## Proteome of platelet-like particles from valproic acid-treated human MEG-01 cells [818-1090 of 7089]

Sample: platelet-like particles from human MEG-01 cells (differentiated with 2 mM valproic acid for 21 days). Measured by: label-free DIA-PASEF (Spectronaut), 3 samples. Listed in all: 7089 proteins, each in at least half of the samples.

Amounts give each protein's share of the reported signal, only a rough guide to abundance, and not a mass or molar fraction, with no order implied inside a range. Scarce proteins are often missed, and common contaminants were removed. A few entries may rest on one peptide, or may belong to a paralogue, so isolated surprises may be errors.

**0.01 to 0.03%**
  ABCB1 – ATP-dependent translocase ABCB1
  ABCB7 – Iron-sulfur clusters transporter ABCB7, mitochondrial
  ACAA2 – 3-ketoacyl-CoA thiolase, mitochondrial
  ACP2 – Lysosomal acid phosphatase
  ACSL4 – Long-chain-fatty-acid--CoA ligase 4
  ADRM1 – Proteasomal ubiquitin receptor ADRM1
  AGPAT5 – 1-acyl-sn-glycerol-3-phosphate acyltransferase epsilon
  AHCYL1 – S-adenosylhomocysteine hydrolase-like protein 1
  AKR1B1 – Aldo-keto reductase family 1 member B1
  ALDH9A1 – 4-trimethylaminobutyraldehyde dehydrogenase
  AMPD2 – AMP deaminase 2
  ANKHD1 – Ankyrin repeat and KH domain-containing protein 1
  ANXA4 – Annexin A4
  ANXA7 – Annexin A7
  AP2M1 – AP-2 complex subunit mu
  APEX1 – DNA repair nuclease/redox regulator APEX1
  APMAP – Adipocyte plasma membrane-associated protein
  ARCN1 – Coatomer subunit delta
  ARHGAP17 – Rho GTPase-activating protein 17
  ARHGEF6 – Rho guanine nucleotide exchange factor 6
  ARL6IP5 – PRA1 family protein 3
  ARL8B – ADP-ribosylation factor-like protein 8B
  ARRB1 – Beta-arrestin-1
  ATP6V1G1 – V-type proton ATPase subunit G 1
  BOLA2 – BolA-like protein 2
  BST2 – Bone marrow stromal antigen 2
  BZW1 – eIF5-mimic protein 2
  BZW2 – eIF5-mimic protein 1
  CACYBP – Calcyclin-binding protein
  CALM1/CALM2/CALM3 – Calmodulin-1
  CAT – Catalase
  CCDC148 – Coiled-coil domain-containing protein 148
  CCDC47 – PAT complex subunit CCDC47
  CD2AP – CD2-associated protein
  CD55 – Complement decay-accelerating factor
  CD81 – CD81 antigen
  CEP290 – Centrosomal protein of 290 kDa
  CHID1 – Chitinase domain-containing protein 1
  CISD2 – CDGSH iron-sulfur domain-containing protein 2
  CLPTM1 – Putative lipid scramblase CLPTM1
  CLUH – Clustered mitochondria protein homolog
  CMAS – N-acylneuraminate cytidylyltransferase
  COPB1 – Coatomer subunit beta
  COX6B1 – Cytochrome c oxidase subunit 6B1
  CSDE1 – Cold shock domain-containing protein E1
  CSE1L – Exportin-2
  CSK – Tyrosine-protein kinase CSK
  CSRP1 – Cysteine and glycine-rich protein 1
  CSTB – Cystatin-B
  CTSC – Dipeptidyl peptidase 1
  DAP3 – Small ribosomal subunit protein mS29
  DAZAP1 – DAZ-associated protein 1
  DCTN1 – Dynactin subunit 1
  DCTN2 – Dynactin subunit 2
  DDT – D-dopachrome decarboxylase
  DDX17 – Probable ATP-dependent RNA helicase DDX17
  DHX15 – ATP-dependent RNA helicase DHX15
  DIABLO – Diablo IAP-binding mitochondrial protein
  DKC1 – H/ACA ribonucleoprotein complex subunit DKC1
  DNAJA1 – DnaJ homolog subfamily A member 1
  DNAJA2 – DnaJ homolog subfamily A member 2
  DNPEP – Aspartyl aminopeptidase
  ECH1 – Delta(3,5)-Delta(2,4)-dienoyl-CoA isomerase, mitochondrial
  ECHDC1 – Ethylmalonyl-CoA decarboxylase
  ECI2 – Enoyl-CoA delta isomerase 2
  EEF1A2 – Elongation factor 1-alpha 2
  EHD4 – EH domain-containing protein 4
  EIF3E – Eukaryotic translation initiation factor 3 subunit E
  EIF3I – Eukaryotic translation initiation factor 3 subunit I
  EIF3J – Eukaryotic translation initiation factor 3 subunit J
  EIF3L – Eukaryotic translation initiation factor 3 subunit L
  EIF4E – Eukaryotic translation initiation factor 4E
  EIF4G1 – Eukaryotic translation initiation factor 4 gamma 1
  EIF5 – Eukaryotic translation initiation factor 5
  EIF5B – Eukaryotic translation initiation factor 5B
  EIF6 – Eukaryotic translation initiation factor 6
  ELAVL1 – ELAV-like protein 1
  ELMO1 – Engulfment and cell motility protein 1
  ERGIC1 – Endoplasmic reticulum-Golgi intermediate compartment protein 1
  ERO1A – ERO1-like protein alpha
  ESYT1 – Extended synaptotagmin-1
  EZR – Ezrin
  FABP5 – Fatty acid-binding protein 5
  FBLN1 – Fibulin-1
  FCGR2B – Low affinity immunoglobulin gamma Fc region receptor II-b
  FECH – Ferrochelatase, mitochondrial
  FKBP1A – Peptidyl-prolyl cis-trans isomerase FKBP1A
  FKBP3 – Peptidyl-prolyl cis-trans isomerase FKBP3
  FUBP1 – Far upstream element-binding protein 1
  G3BP2 – Ras GTPase-activating protein-binding protein 2
  GALNT1 – Polypeptide N-acetylgalactosaminyltransferase 1
  GAR1 – H/ACA ribonucleoprotein complex subunit 1
  GEMIN5 – Gem-associated protein 5
  GK – Glycerol kinase
  GNAI3 – Guanine nucleotide-binding protein G(i) subunit alpha-3
  GNL1 – Guanine nucleotide-binding protein-like 1
  GRB2 – Growth factor receptor-bound protein 2
  GSPT1 – Eukaryotic peptide chain release factor GTP-binding subunit ERF3A
  GSTP1 – Glutathione S-transferase P
  GTPBP4 – GTP-binding protein 4
  H1-0 – Histone H1.0
  H2AZ1/H2AZ2 – Histone H2A.Z
  H2BC20P/H2BC19P – Putative histone H2B type 2-C
  HADH – Hydroxyacyl-coenzyme A dehydrogenase, mitochondrial
  HCCS – Holocytochrome c-type synthase
  HDGFL2 – Hepatoma-derived growth factor-related protein 2
  HEATR1 – HEAT repeat-containing protein 1
  HIBCH – 3-hydroxyisobutyryl-CoA hydrolase, mitochondrial
  HK2 – Hexokinase-2
  HLA-H – Putative HLA class I histocompatibility antigen, alpha chain H
  HMGB3 – High mobility group protein B3
  HNRNPA0 – Heterogeneous nuclear ribonucleoprotein A0
  HNRNPA3 – Heterogeneous nuclear ribonucleoprotein A3
  HNRNPAB – Heterogeneous nuclear ribonucleoprotein A/B
  HNRNPF – Heterogeneous nuclear ribonucleoprotein F
  HNRNPH3 – Heterogeneous nuclear ribonucleoprotein H3
  HPCAL1 – Hippocalcin-like protein 1
  HSP90AB4P – Putative heat shock protein HSP 90-beta 4
  ICA1 – Islet cell autoantigen 1
  IDH1 – Isocitrate dehydrogenase [NADP] cytoplasmic
  IDH3B – Isocitrate dehydrogenase [NAD] subunit beta, mitochondrial
  IGF2BP3 – Insulin-like growth factor 2 mRNA-binding protein 3
  IGHA2 – Immunoglobulin heavy constant alpha 2
  IGHM – Immunoglobulin heavy constant mu
  IQGAP2 – Ras GTPase-activating-like protein IQGAP2
  IST1 – IST1 homolog
  KHDRBS1 – KH domain-containing, RNA-binding, signal transduction-associated protein 1
  KIF2A – Kinesin-like protein KIF2A
  KPNA2 – Importin subunit alpha-1
  KYAT3 – Kynurenine--oxoglutarate transaminase 3
  LAMTOR3 – Ragulator complex protein LAMTOR3
  LRRC47 – Leucine-rich repeat-containing protein 47
  LYRM7 – Complex III assembly factor LYRM7
  MACF1 – Microtubule-actin cross-linking factor 1, isoforms 1/2/3/4/5
  MAGOH/MAGOHB – Protein mago nashi homolog
  MAN1A1 – Mannosyl-oligosaccharide 1,2-alpha-mannosidase IA
  MAN2B1 – Lysosomal alpha-mannosidase
  MANF – Mesencephalic astrocyte-derived neurotrophic factor
  MAOB – Amine oxidase [flavin-containing] B
  MAP1B – Microtubule-associated protein 1B
  MAPK1 – Mitogen-activated protein kinase 1
  MAPRE2 – Microtubule-associated protein RP/EB family member 2
  MARS2 – Methionine--tRNA ligase, mitochondrial
  MCCC2 – Methylcrotonoyl-CoA carboxylase beta chain, mitochondrial
  MCU – Calcium uniporter protein, mitochondrial
  MFAP1 – Microfibrillar-associated protein 1
  MMP1 – Interstitial collagenase
  MRPL1 – Large ribosomal subunit protein uL1m
  MRPL12 – Large ribosomal subunit protein bL12m
  MRPL22 – Large ribosomal subunit protein uL22m
  MRPL46 – Large ribosomal subunit protein mL46
  MRPS22 – Small ribosomal subunit protein mS22
  MRPS23 – Small ribosomal subunit protein mS23
  MRPS7 – Small ribosomal subunit protein uS7m
  MTCH1 – Mitochondrial carrier homolog 1
  MTDH – Protein LYRIC
  MYBBP1A – Myb-binding protein 1A
  MYO1G – Unconventional myosin-Ig
  NAP1L4 – Nucleosome assembly protein 1-like 4
  NDUFA10 – NADH dehydrogenase [ubiquinone] 1 alpha subcomplex subunit 10, mitochondrial
  NDUFA6 – NADH dehydrogenase [ubiquinone] 1 alpha subcomplex subunit 6
  NDUFB10 – NADH dehydrogenase [ubiquinone] 1 beta subcomplex subunit 10
  NDUFB3 – NADH dehydrogenase [ubiquinone] 1 beta subcomplex subunit 3
  NDUFS1 – NADH-ubiquinone oxidoreductase 75 kDa subunit, mitochondrial
  NMT1 – Glycylpeptide N-tetradecanoyltransferase 1
  NOMO2 – BOS complex subunit NOMO2
  NOP56 – Nucleolar protein 56
  NPC1 – NPC intracellular cholesterol transporter 1
  NSDHL – Sterol-4-alpha-carboxylate 3-dehydrogenase, decarboxylating
  NSUN2 – RNA cytosine C(5)-methyltransferase NSUN2
  NT5E – 5'-nucleotidase
  NUCB1 – Nucleobindin-1
  NUDCD1 – NudC domain-containing protein 1
  NUMA1 – Nuclear mitotic apparatus protein 1
  NUP205 – Nuclear pore complex protein Nup205
  OTUB1 – Ubiquitin thioesterase OTUB1
  PABPC4 – Polyadenylate-binding protein 4
  PAPSS1 – Bifunctional 3'-phosphoadenosine 5'-phosphosulfate synthase 1
  PCCB – Propionyl-CoA carboxylase beta chain, mitochondrial
  PCMT1 – Protein-L-isoaspartate(D-aspartate) O-methyltransferase
  PDCD10 – Programmed cell death protein 10
  PDCD4 – Programmed cell death protein 4
  PDCD6IP – Programmed cell death 6-interacting protein
  PEBP1 – Phosphatidylethanolamine-binding protein 1
  PFDN2 – Prefoldin subunit 2
  PFKM – ATP-dependent 6-phosphofructokinase, muscle type
  PGK2 – Phosphoglycerate kinase 2
  PLPBP – Pyridoxal phosphate homeostasis protein
  PMPCB – Mitochondrial-processing peptidase subunit beta
  PNMA3 – Paraneoplastic antigen Ma3
  PPP5C – Serine/threonine-protein phosphatase 5
  PRAF2 – PRA1 family protein 2
  PRCP – Lysosomal Pro-X carboxypeptidase
  PRKACA – cAMP-dependent protein kinase catalytic subunit alpha
  PRPF19 – Pre-mRNA-processing factor 19
  PSMA3 – Proteasome subunit alpha type-3
  PSMA7 – Proteasome subunit alpha type-7
  PSMB1 – Proteasome subunit beta type-1
  PSMB4 – Proteasome subunit beta type-4
  PSMB5 – Proteasome subunit beta type-5
  PYCR1 – Pyrroline-5-carboxylate reductase 1, mitochondrial
  QARS1 – Glutamine--tRNA ligase
  QPCTL – Glutaminyl-peptide cyclotransferase-like protein
  RAB14 – Ras-related protein Rab-14
  RAB32 – Ras-related protein Rab-32
  RAB6A – Ras-related protein Rab-6A
  RAP1A – Ras-related protein Rap-1A
  RNH1 – Ribonuclease inhibitor
  RO60 – RNA-binding protein RO60
  RP2 – Protein XRP2
  RPL19 – Large ribosomal subunit protein eL19
  RPL37A – Large ribosomal subunit protein eL43
  RPS21 – Small ribosomal subunit protein eS21
  RSL1D1 – Ribosomal L1 domain-containing protein 1
  RTRAF – RNA transcription, translation and transport factor protein
  S100A10 – Protein S100-A10
  SAMSN1 – SAM domain-containing protein SAMSN-1
  SAR1B – Small COPII coat GTPase SAR1B
  SEC31A – Protein transport protein Sec31A
  SEC63 – Translocation protein SEC63 homolog
  SEPTIN11 – Septin-11
  SF3B1 – Splicing factor 3B subunit 1
  SF3B2 – Splicing factor 3B subunit 2
  SF3B3 – Splicing factor 3B subunit 3
  SLC25A12 – Electrogenic aspartate/glutamate antiporter SLC25A12, mitochondrial
  SLC25A19 – Mitochondrial thiamine pyrophosphate carrier
  SNRNP200 – U5 small nuclear ribonucleoprotein 200 kDa helicase
  SNRPA1 – U2 small nuclear ribonucleoprotein A'
  SNRPD1 – Small nuclear ribonucleoprotein Sm D1
  SPCS3 – Signal peptidase complex subunit 3
  SPTAN1 – Spectrin alpha chain, non-erythrocytic 1
  SPTBN1 – Spectrin beta chain, non-erythrocytic 1
  SRGN – Serglycin
  SRP68 – Signal recognition particle subunit SRP68
  SRSF6 – Serine/arginine-rich splicing factor 6
  SSR3 – Translocon-associated protein subunit gamma
  STC1 – Stanniocalcin-1
  STIM1 – Stromal interaction molecule 1
  STK24 – Serine/threonine-protein kinase 24
  STMN1 – Stathmin
  STRIP1 – Striatin-interacting protein 1
  SUCLA2 – Succinate--CoA ligase [ADP-forming] subunit beta, mitochondrial
  SUPT16H – FACT complex subunit SPT16
  SUPT5H – Transcription elongation factor SPT5
  TAP2 – Antigen peptide transporter 2
  TARDBP – TAR DNA-binding protein 43
  THBD – Thrombomodulin
  THRAP3 – Thyroid hormone receptor-associated protein 3
  TIMP1 – Metalloproteinase inhibitor 1
  TMED7 – Transmembrane emp24 domain-containing protein 7
  TMOD3 – Tropomodulin-3
  TOMM70 – Mitochondrial import receptor subunit TOM70
  TPD52L2 – Tumor protein D54
  TPM1 – Tropomyosin alpha-1 chain
  TPP1 – Tripeptidyl-peptidase 1
  TPT1 – Translationally-controlled tumor protein
  TRA2B – Transformer-2 protein homolog beta
  TRIM25 – E3 ubiquitin/ISG15 ligase TRIM25
  TUBA1C – Tubulin alpha-1C chain
  TUBB6 – Tubulin beta-6 chain
  TXNDC12 – Thioredoxin domain-containing protein 12
  UBASH3B – Ubiquitin-associated and SH3 domain-containing protein B
  UBE2V2 – Ubiquitin-conjugating enzyme E2 variant 2
  UBR4 – E3 ubiquitin-protein ligase UBR4
  UQCRH – Cytochrome b-c1 complex subunit 6, mitochondrial
  UQCRQ – Cytochrome b-c1 complex subunit 8
  USO1 – General vesicular transport factor p115
  USP14 – Ubiquitin carboxyl-terminal hydrolase 14
  VAPA – Vesicle-associated membrane protein-associated protein A
  VPS35 – Vacuolar protein sorting-associated protein 35
  XPNPEP1 – Xaa-Pro aminopeptidase 1
  YBX3 – Y-box-binding protein 3
  ZMPSTE24 – CAAX prenyl protease 1 homolog